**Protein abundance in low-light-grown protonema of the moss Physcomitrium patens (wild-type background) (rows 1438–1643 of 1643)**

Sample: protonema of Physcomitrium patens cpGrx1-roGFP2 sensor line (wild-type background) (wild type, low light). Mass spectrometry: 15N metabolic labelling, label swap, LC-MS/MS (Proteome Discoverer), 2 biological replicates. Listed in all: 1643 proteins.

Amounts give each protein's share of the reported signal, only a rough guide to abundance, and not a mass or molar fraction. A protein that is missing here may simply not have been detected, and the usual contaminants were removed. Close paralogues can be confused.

1438. Phypa_430462 protein sequence for -diacylglycerol 3-beta- (Pp1s33_287V6.1); 14 ppm
1439. Phypa_452591 protein sequence for 3-isopropylmalate dehydratase large subunit 2 (Pp1s227_66V6.1); 14 ppm
1440. Phypa_436833 protein sequence for glycosyl family 3-like protein (Pp1s67_100V6.1); 14 ppm
1441. Phypa_452951 protein sequence for nodulin-like protein (Pp1s234_30V6.6); 14 ppm
1442. Phypa_451606 protein sequence for transitional endoplasmic reticulum (Pp1s213_38V6.1); 14 ppm
1443. Phypa_459924 protein sequence for soluble starch synthase i (Pp1s404_28V6.1); 14 ppm
1444. Phypa_447617 protein sequence for MNC6.7 (Pp1s162_66V6.1); 14 ppm
1445. Phypa_455203 protein sequence for zac arf gtpase activator phospholipid binding (Pp1s275_103V6.2); 14 ppm
1446. Phypa_426243 protein sequence for unnamed protein product (Pp1s15_434V6.1) from Vitis vinifera; 14 ppm
1447. Phypa_458430 protein sequence for gene abcc3 multidrug resistance protein abc transporter family (Pp1s352_50V6.1); 14 ppm
1448. Phypa_449893 protein sequence for T26I12.130 (Pp1s191_84V6.1); 14 ppm
1449. Phypa_443888 protein sequence for MGL6.15 (Pp1s123_61V6.1); 14 ppm
1450. Phypa_434758 protein sequence for strictosidine synthase family protein (Pp1s55_90V6.1); 13 ppm
1451. Phypa_438781 protein sequence for atp-dependent rna helicase dhh1 (Pp1s80_128V6.1); 13 ppm
1452. Phypa_429217 protein sequence for at4g37510 f6g17_160 (Pp1s28_322V6.1); 13 ppm
1453. Phypa_455615 protein sequence for 5 -amp-activated protein beta-1 subunit (Pp1s281_87V6.2); 13 ppm
1454. Phypa_445476 protein sequence for e3 ubiquitin protein ligase (Pp1s138_130V6.1); 13 ppm
1455. Phypa_454656 protein sequence for T4C21.270 (Pp1s264_74V6.1); 13 ppm
1456. Phypa_439716 protein sequence for nucleic acid binding (Pp1s87_162V6.2); 13 ppm
1457. Phypa_446278 (Pp1s147_63V6.1); 13 ppm
1458. Phypa_443547 protein sequence for acidic leucine-rich nuclear phosphoprotein 32 family member a (Pp1s119_105V6.1); 13 ppm
1459. Phypa_431584 protein sequence for 60s ribosomal protein (Pp1s38_376V6.2); 13 ppm
1460. Phypa_456532 protein sequence for ribosomal protein l19 (Pp1s302_25V6.1); 13 ppm
1461. Phypa_459201 protein sequence for F23K16.15 (Pp1s376_53V6.1); 13 ppm
1462. Phypa_459040 protein sequence for heat shock protein (Pp1s372_19V6.1); 13 ppm
1463. Phypa_437807 (Pp1s74_251V6.1); 13 ppm
1464. Phypa_450515 protein sequence for ribulose bisphosphate carboxylase oxygenase activase chloroplast (Pp1s199_129V6.1); 13 ppm
1465. Phypa_429629 protein sequence for F20D21.31 (Pp1s30_125V6.1); 12 ppm
1466. Phypa_430045 protein sequence for acetolactate synthase (Pp1s32_312V6.1); 12 ppm
1467. Phypa_424166 protein sequence for acetyl- biotin carboxylase (Pp1s8_168V6.1); 12 ppm
1468. Phypa_456982 protein sequence for photosystem ii 13kd chloroplast precursor (Pp1s311_70V6.2); 12 ppm
1469. Phypa_434086 protein sequence for peroxiredoxin-like protein (Pp1s52_248V6.1); 12 ppm
1470. Phypa_456807 protein sequence for l-ascorbate oxidase precursor (Pp1s308_11V6.1); 12 ppm
1471. Phypa_436088 protein sequence for -like familyexpressed (Pp1s63_96V6.2); 12 ppm
1472. Phypa_449758 protein sequence for dihydrodipicolinate reductase (Pp1s189_77V6.2); 12 ppm
1473. Phypa_431204 protein sequence for endopeptidase clp chloroplast precursor (Pp1s36_137V6.1); 12 ppm
1474. Phypa_453816 protein sequence for chlorophyll a-b binding protein 6a (Pp1s247_7V6.1); 12 ppm
1475. Phypa_438554 protein sequence for F11A3.9 (Pp1s79_105V6.1); 12 ppm
1476. Phypa_453538 protein sequence for 26s protease regulatory subunit 6b (Pp1s243_67V6.1); 12 ppm
1477. Phypa_458163 protein sequence for clathrin assembly (Pp1s342_7V6.1); 12 ppm
1478. Phypa_422605 protein sequence for glucose-methanol-choline oxidoreductase (Pp1s2_413V6.1); 12 ppm
1479. Phypa_438810 protein sequence for endoplasmic reticulum (Pp1s80_36V6.1); 12 ppm
1480. Phypa_432697 protein sequence for coatomer delta subunit (delta-coat protein) (delta-cop) (Pp1s44_141V6.1); 11 ppm
1481. Phypa_460855 protein sequence for 60s ribosomal protein l13-2 (Pp1s459_9V6.2); 11 ppm
1482. Phypa_447123 protein sequence for gene raba24 ras-related protein rab11a (Pp1s157_53V6.1); 11 ppm
1483. Phypa_439074 protein sequence for gene cpk18 calcium dependent protein kinase (Pp1s83_172V6.1); 11 ppm
1484. Phypa_431282 protein sequence for protein cobra (Pp1s36_234V6.1); 11 ppm
1485. Phypa_432039 protein sequence for Peroxisomal 2,4-dienoyl-CoA reductase (Pp1s40_51V6.1); 11 ppm
1486. Phypa_426051 protein sequence for methylthioribose kinase (Pp1s14_168V6.1); 11 ppm
1487. Phypa_444283 protein sequence for ornithine aminotransferase (Pp1s126_82V6.1); 11 ppm
1488. Phypa_450906 protein sequence for peptidyl-prolyl cis-trans cyclophilin type (Pp1s204_121V6.1); 11 ppm
1489. Phypa_447364 protein sequence for soul-like protein (Pp1s159_85V6.2); 11 ppm
1490. Phypa_424915 protein sequence for cysteine subfamily (Pp1s10_194V6.1); 11 ppm
1491. Phypa_453723 protein sequence for abc-type transport system involved in resistance to organic periplasmic component (Pp1s246_110V6.1); 11 ppm
1492. Phypa_435318 protein sequence for F15A18.20 (Pp1s59_217V6.1); 11 ppm
1493. Phypa_422746 protein sequence for eukaryotic translation initiation factor 3 subunit 12 (Pp1s3_341V6.1); 11 ppm
1494. Phypa_435258 protein sequence for splicing factor-like protein (Pp1s58_254V6.1); 11 ppm
1495. Phypa_445858 protein sequence for T29A15.130 (Pp1s143_122V6.1); 11 ppm
1496. Phypa_424943 protein sequence for phospholipase d alpha (Pp1s10_149V6.1); 11 ppm
1497. Phypa_450293 protein sequence for proteasome subunit beta type 1 (Pp1s197_22V6.3); 11 ppm
1498. Phypa_458189 protein sequence for type ii peroxiredoxin (Pp1s343_44V6.1); 11 ppm
1499. Phypa_434544 protein sequence for lactoylglutathione glyoxalase (Pp1s54_291V6.1); 11 ppm
1500. Phypa_435948 protein sequence for 1-deoxy-d-xylulose 5-phosphate reductoisomerase (Pp1s62_157V6.2); 11 ppm
1501. Phypa_435762 protein sequence for acetyl synthetase (Pp1s61_296V6.1); 11 ppm
1502. Phypa_428017 protein sequence for cytochrome p450 cyp734a8 (Pp1s22_14V6.1); 11 ppm
1503. Phypa_424859 protein sequence for T2E22.29 (Pp1s10_319V6.1); 11 ppm
1504. Phypa_456972 protein sequence for protein phosphatase (Pp1s311_21V6.5); 11 ppm
1505. Phypa_423749 protein sequence for rna binding (Pp1s6_137V6.1); 10 ppm
1506. Phypa_432426 protein sequence for stress-induced protein sti1-like protein (Pp1s42_156V6.1); 10 ppm
1507. Phypa_425132 protein sequence for protein binding protein transporter structural molecule (Pp1s11_311V6.1); 10 ppm
1508. Phypa_457933 protein sequence for pyridoxamine 5 -phosphate oxidase (Pp1s336_16V6.2); 10 ppm
1509. Phypa_423598 protein sequence for oep37 ion channel (Pp1s6_239V6.1); 10 ppm
1510. Phypa_434736 protein sequence for importin 9 (Pp1s55_322V6.1); 10 ppm
1511. Phypa_438255 protein sequence for rna and export factor binding (Pp1s77_164V6.2); 10 ppm
1512. Phypa_427472 protein sequence for fructose- -bisphosphatase (Pp1s20_373V6.1); 10 ppm
1513. Phypa_441363 protein sequence for gdp dissociation inhibitor (Pp1s100_23V6.1); 10 ppm
1514. Phypa_426367 protein sequence for pyridoxine biosynthesis protein (Pp1s15_351V6.1); 10 ppm
1515. Phypa_436671 protein sequence for methionyl-trna synthetase (Pp1s66_190V6.1); 10 ppm
1516. Phypa_448650 protein sequence for 60s ribosomal protein (Pp1s174_48V6.1); 9.9 ppm
1517. Phypa_429982 protein sequence for eukaryotic translation initiation factor (Pp1s31_343V6.1); 9.8 ppm
1518. Phypa_453475 protein sequence for ribosomal protein l12 (Pp1s242_95V6.1); 9.8 ppm
1519. Phypa_457869 protein sequence for MRO11.7 (Pp1s335_17V6.1); 9.6 ppm
1520. Phypa_437858 protein sequence for diacylglycerol kinase (Pp1s74_61V6.3); 9.6 ppm
1521. Phypa_457456 protein sequence for tetrahydrofolate dehydrogenase cyclohydrolase (Pp1s324_49V6.2); 9.5 ppm
1522. Phypa_458118 protein sequence for small rab-related gtpase (Pp1s341_72V6.1); 9.5 ppm
1523. Phypa_434067 protein sequence for 60s acidic ribosomal protein (Pp1s51_319V6.1); 9.3 ppm
1524. Phypa_442856 protein sequence for serine threonine-protein kinase (Pp1s113_72V6.1); 9.3 ppm
1525. Phypa_450177 protein sequence for F27F5.3 (Pp1s195_11V6.1); 9.3 ppm
1526. Phypa_427674 protein sequence for 4-hydroxyphenylpyruvate dioxygenase (Pp1s21_161V6.1); 9.2 ppm
1527. Phypa_461392 protein sequence for heat shock protein 70 (Pp1s526_2V6.1); 9.2 ppm
1528. Phypa_426942 protein sequence for gene aldh23a aldehyde dehydrogenase (Pp1s18_148V6.1); 9.2 ppm
1529. Phypa_444530 protein sequence for gtp-binding protein (Pp1s129_193V6.1); 9.2 ppm
1530. Phypa_447262 protein sequence for ran-binding protein 1 (Pp1s158_50V6.1); 9.1 ppm
1531. Phypa_438009 protein sequence for pspa im30 family protein (Pp1s75_56V6.1); 9 ppm
1532. Phypa_441224 protein sequence for 40s ribosomal protein s19 (Pp1s98_182V6.1); 9 ppm
1533. Phypa_459697 protein sequence for peptidyl-prolyl cis-trans (Pp1s396_19V6.1); 9 ppm
1534. Phypa_422284 protein sequence for glutathione-regulated potassium-efflux system protein (Pp1s2_217V6.1); 9 ppm
1535. Phypa_454074 protein sequence for tubulin beta (Pp1s252_90V6.1); 9 ppm
1536. Phypa_439112 protein sequence for red chlorophyll catabolite reductase (Pp1s83_6V6.1); 8.9 ppm
1537. Phypa_456874 protein sequence for aldo keto (Pp1s309_8V6.1); 8.8 ppm
1538. Phypa_438692 protein sequence for leucine rich repeat-containing (Pp1s80_152V6.1); 8.4 ppm
1539. Phypa_191780 protein sequence for secreted salivary protein (Pp1s168_27V6.1); 8.3 ppm
1540. Phypa_441252 (Pp1s99_32V6.1); 8.3 ppm
1541. Phypa_440489 (Pp1s93_161V6.1); 8.2 ppm
1542. Phypa_422182 protein sequence for nramp transporter (Pp1s1_100V6.2); 8.1 ppm
1543. Phypa_424525 protein sequence for nadh dehydrogenase 1 alpha subcomplex subunit 2 (Pp1s9_379V6.1); 8 ppm
1544. Phypa_422962 protein sequence for glycerate kinase (Pp1s3_177V6.1); 8 ppm
1545. Phypa_456473 protein sequence for clathrin coat assembly protein ap- (Pp1s300_7V6.2); 7.8 ppm
1546. Phypa_428725 protein sequence for trans-2-enoyl- reductase (Pp1s26_37V6.1); 7.7 ppm
1547. Phypa_439893 protein sequence for chloroplast photosystem ii reaction center protein (Pp1s88_182V6.1); 7.7 ppm
1548. Phypa_456855 protein sequence for glycosyl hydrolase family 3 n terminal domain containing expressed (Pp1s309_65V6.2); 7.7 ppm
1549. Phypa_444006 protein sequence for MDC11.13 (Pp1s124_170V6.1); 7.6 ppm
1550. Phypa_449640 protein sequence for ribulose- -bisphosphate carboxylase oxygenase small subunit (Pp1s188_39V6.1); 7.5 ppm
1551. Phypa_447232 protein sequence for gene ho1a heme oxygenase 1 (Pp1s158_129V6.2); 7.4 ppm
1552. Phypa_445993 protein sequence for 50s ribosomal protein l3 (Pp1s144_93V6.1); 7.4 ppm
1553. Phypa_439310 protein sequence for elongation factor 1- (Pp1s84_186V6.1); 7.4 ppm
1554. Phypa_439273 protein sequence for valyl trna synthetase (Pp1s84_125V6.1); 7.3 ppm
1555. Phypa_445853 protein sequence for glutamate dehydrogenase (Pp1s143_156V6.2); 7.2 ppm
1556. Phypa_453454 protein sequence for androgen induced inhibitor of proliferation (Pp1s241_48V6.1); 7.1 ppm
1557. Phypa_222528 protein sequence for 60s ribosomal protein (Pp1s235_118V6.1); 7 ppm
1558. Phypa_451917 protein sequence for T9J14.26 (Pp1s218_93V6.1); 6.9 ppm
1559. Phypa_436522 protein sequence for pore protein of 24 kd (Pp1s66_233V6.1); 6.9 ppm
1560. Phypa_450392 protein sequence for type iii chlorophyll a b-binding protein (Pp1s197_123V6.1); 6.9 ppm
1561. Phypa_450088 protein sequence for rhamnose synthase (Pp1s194_128V6.2); 6.8 ppm
1562. Phypa_449916 protein sequence for glycosyl hydrolase family 88 (Pp1s192_4V6.2); 6.8 ppm
1563. Phypa_227553 protein sequence for atp-dependent rna (Pp1s427_10V6.1); 6.8 ppm
1564. Phypa_431983 protein sequence for dihydropyrimidine dehydrogenase (Pp1s40_57V6.2); 6.6 ppm
1565. Phypa_435044 protein sequence for metal ion binding (Pp1s57_27V6.1); 6.5 ppm
1566. Phypa_441621 protein sequence for proteasome subunit alpha (Pp1s101_33V6.1); 6.5 ppm
1567. Phypa_457737 protein sequence for nfu4 (nfu domain protein 4) (Pp1s333_11V6.1); 6.5 ppm
1568. Phypa_452909 protein sequence for histidinol dehydrogenase (Pp1s233_40V6.1); 6.4 ppm
1569. Phypa_441176 protein sequence for usp family protein (Pp1s98_214V6.2); 6.4 ppm
1570. Phypa_429472 protein sequence for glyoxylate induced protein (Pp1s29_184V6.2); 6.4 ppm
1571. Phypa_124358 protein sequence for gene cpk12 calcium-dependent protein kinase (Pp1s49_200V6.1); 6.4 ppm
1572. Phypa_432699 protein sequence for ubiquinol--cytochrome-c reductase-like protein (Pp1s44_320V6.1); 6.3 ppm
1573. Phypa_458408 protein sequence for seed maturation protein (Pp1s351_44V6.2); 6.1 ppm
1574. Phypa_444271 protein sequence for gephyrin1 isoform (Pp1s126_106V6.1); 6.1 ppm
1575. Phypa_456723 protein sequence for 40s ribosomal protein (Pp1s306_29V6.1); 6 ppm
1576. Phypa_457808 protein sequence for udp-glucose dehydrogenase (Pp1s334_84V6.1); 6 ppm
1577. Phypa_431731 protein sequence for endoplasmic reticulum (Pp1s38_13V6.1); 5.9 ppm
1578. Phypa_438584 protein sequence for coatomer beta (Pp1s79_180V6.1); 5.9 ppm
1579. Phypa_430950 protein sequence for atp synthase gamma chain (Pp1s35_234V6.1); 5.9 ppm
1580. Phypa_453405 protein sequence for nadp-dependent isocitrate dehydrogenase (Pp1s241_32V6.1); 5.9 ppm
1581. Phypa_439647 protein sequence for adipocyte plasma membrane-associated (Pp1s86_201V6.2); 5.7 ppm
1582. Phypa_428834 protein sequence for gene raba22 member ras oncogene family (Pp1s26_33V6.1); 5.7 ppm
1583. Phypa_446157 protein sequence for acetylglutamate kinase (Pp1s146_98V6.1); 5.6 ppm
1584. Phypa_429894 protein sequence for cop9 signalosome complex subunit 1 (Pp1s31_338V6.1); 5.6 ppm
1585. Phypa_433694 protein sequence for atp-dependent clpproteolytic subunit (Pp1s49_191V6.1); 5.5 ppm
1586. Phypa_422524 protein sequence for phosphoglycerate dehydrogenase (Pp1s2_522V6.1); 5.5 ppm
1587. Phypa_447382 protein sequence for MTG13.14 (Pp1s159_2V6.1); 5.5 ppm
1588. Phypa_442949 protein sequence for threonine synthase (Pp1s114_157V6.1); 5.4 ppm
1589. Phypa_448637 protein sequence for nucleic acid binding (Pp1s174_108V6.1); 5.3 ppm
1590. Phypa_425925 protein sequence for 26s proteasome non-atpase regulatory (Pp1s14_318V6.1); 5.2 ppm
1591. Phypa_431416 protein sequence for manganese transport protein (Pp1s37_40V6.1); 5.1 ppm
1592. Phypa_453184 protein sequence for isocitrate lyase and phosphorylmutase (Pp1s237_52V6.2); 5.1 ppm
1593. Phypa_443107 protein sequence for vesicle-associated membrane (Pp1s115_125V6.4); 5 ppm
1594. Phypa_436779 protein sequence for pectin methylesterase (Pp1s67_6V6.1); 4.9 ppm
1595. Phypa_453364 protein sequence for T16B5.2 (Pp1s240_23V6.2); 4.8 ppm
1596. Phypa_457897 protein sequence for ethylene-responsive protein (Pp1s336_51V6.2); 4.7 ppm
1597. Phypa_427471 protein sequence for adenosylhomocysteinase s-adenosyl-l-homocysteine hydrolase (Pp1s20_291V6.1); 4.6 ppm
1598. Phypa_434199 protein sequence for galactose oxidase (Pp1s52_249V6.1); 4.6 ppm
1599. Phypa_440493 protein sequence for eukaryotic translation initiation factor 2 beta subunit (Pp1s93_178V6.1); 4.5 ppm
1600. Phypa_431933 protein sequence for aspartate aminotransferase (Pp1s39_322V6.1); 4.5 ppm
1601. Phypa_447469 protein sequence for phosphoribosylaminoimidazolecarboxamide formyltransferase imp cyclohydrolase (Pp1s160_136V6.1); 4.3 ppm
1602. Phypa_425011 protein sequence for 3-oxoacyl-synthase iii (Pp1s11_305V6.1); 4.3 ppm
1603. Phypa_423145 protein sequence for proteasome subunit alpha type 1 (Pp1s4_331V6.1); 4.3 ppm
1604. Phypa_423932 protein sequence for alanyl-trna synthetase (Pp1s7_222V6.2); 4.2 ppm
1605. Phypa_459254 protein sequence for Pectinesterase-2 precursor (Pectin methylesterase) (PE) (Pp1s378_15V6.1) from Citrus sinensis; 4.2 ppm
1606. Phypa_188484 protein sequence for proliferation-associated protein 2g4 (Pp1s119_137V6.1); 4 ppm
1607. Phypa_455236 protein sequence for chloroplast carboxyltransferase alpha subunit isoform 1 (Pp1s275_19V6.1); 4 ppm
1608. Phypa_422472 protein sequence for 40s ribosomal protein s4 (Pp1s2_16V6.1); 3.9 ppm
1609. Phypa_457939 protein sequence for phosphatidylcholine: diacylglycerol acyltransferase (Pp1s336_57V6.1); 3.8 ppm
1610. Phypa_178418 protein sequence for 4-hydroxyphenylpyruvate dioxygenase (Pp1s30_260V6.2); 3.6 ppm
1611. Phypa_456069 protein sequence for F20M13.200 (Pp1s291_32V6.2); 3.6 ppm
1612. Phypa_425153 protein sequence for dna-binding protein (Pp1s11_246V6.1); 3.6 ppm
1613. Phypa_430315 (Pp1s33_23V6.1); 3.5 ppm
1614. Phypa_461013 protein sequence for amidohydrolase 2 (Pp1s475_21V6.1); 3.5 ppm
1615. Phypa_440988 protein sequence for 60s ribosomal protein (Pp1s97_74V6.1); 3.4 ppm
1616. Phypa_437259 protein sequence for 26s proteasome non-atpase regulatory subunit 6 (Pp1s70_168V6.1); 3.4 ppm
1617. Phypa_443660 protein sequence for cytochrome b5 (Pp1s120_113V6.1); 3.4 ppm
1618. Phypa_432447 protein sequence for T1N6.1 (Pp1s42_152V6.1); 3.2 ppm
1619. Phypa_424032 protein sequence for 26s proteasome regulatory subunit (Pp1s7_267V6.1); 3.1 ppm
1620. Phypa_434234 protein sequence for at5g46290 mpl12_7 (Pp1s52_45V6.1); 3 ppm
1621. Phypa_221707 protein sequence for actin-depolymerizing factor (Pp1s217_71V6.1); 2.9 ppm
1622. Phypa_456653 protein sequence for tripeptidyl peptidase ii (Pp1s304_1V6.1); 2.8 ppm
1623. Phypa_422102 protein sequence for eukaryotic translation initiation factor 3 (Pp1s1_543V6.3); 2.7 ppm
1624. Phypa_235409 protein sequence for FCAALL.30 (Pp1s21_139V6.1); 2.7 ppm
1625. Phypa_428983 protein sequence for chloroplast carboxyltransferase alpha subunit isoform 2 (Pp1s27_140V6.1); 2.6 ppm
1626. Phypa_426847 protein sequence for at5g37360 mnj8_150 (Pp1s17_382V6.1); 2.5 ppm
1627. Phypa_458846 protein sequence for udp-glucose dehydrogenase (Pp1s365_31V6.1); 2.5 ppm
1628. Phypa_446132 protein sequence for phosphoglycerate kinase (Pp1s145_142V6.1); 2.5 ppm
1629. Phypa_438880 protein sequence for xyloglucan endotransglucosylase hydrolase protein 9 (Pp1s81_246V6.1); 2.4 ppm
1630. Phypa_435348 protein sequence for translation initiation factor if-2 (Pp1s59_148V6.1); 2.2 ppm
1631. Phypa_421987 protein sequence for gene arl5a2 adp-ribosylation arf (Pp1s1_696V6.1); 2.2 ppm
1632. Phypa_443460 protein sequence for heat shock protein (Pp1s118_219V6.1); 2 ppm
1633. Phypa_458162 protein sequence for cytochrome p450 (Pp1s342_22V6.1); 2 ppm
1634. Phypa_431354 protein sequence for mitochondrial processing peptidase alpha (Pp1s37_50V6.1); 1.8 ppm
1635. Phypa_454101 protein sequence for tubulin beta (Pp1s252_101V6.1); 1.8 ppm
1636. Phypa_445319 protein sequence for autoinhibited h+ atpase (Pp1s137_291V6.1); 1.3 ppm
1637. Phypa_457502 protein sequence for calcium-dependent protein kinase (Pp1s325_31V6.1); 1.3 ppm
1638. Phypa_424688 protein sequence for vhs and gat domain protein (Pp1s9_236V6.1); 1.2 ppm
1639. Phypa_441086 protein sequence for gdp-mannose 3 -epimerase (Pp1s98_250V6.1); 1.1 ppm
1640. Phypa_441431 protein sequence for geranylgeranyl reductase (Pp1s100_107V6.1); 0.82 ppm
1641. Phypa_435542 protein sequence for endosomal p24a protein (Pp1s60_227V6.2); 0.78 ppm
1642. Phypa_424736 protein sequence for 50s ribosomal protein l1 (Pp1s10_245V6.1); 0.63 ppm
1643. Phypa_422110 protein sequence for enolase (Pp1s1_527V6.1); 0.4 ppm